## Sus scrofa XP_020949269.1 – delta(3,5)-Delta(2,4)-dienoyl-CoA isomerase, mitochondrial isoform X2

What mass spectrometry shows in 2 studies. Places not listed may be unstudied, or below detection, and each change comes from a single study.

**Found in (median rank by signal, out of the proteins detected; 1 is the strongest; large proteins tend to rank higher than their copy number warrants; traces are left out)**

- heart [no. 340 of 1300 (2 studies, 230 to 460)]
- skeletal muscle (thigh) [no. 470 of 1700 (1 study)]
- skeletal muscle (upper arm) [no. 460 of 1600 (1 study)]
- skeletal muscle [no. 880 of 1800 (2 studies, 440 to 1300)]

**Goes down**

- DMD exon 52 deletion vs wild type, younger than 1 week, in skeletal muscle of domestic pigs: 2.9x (n=4)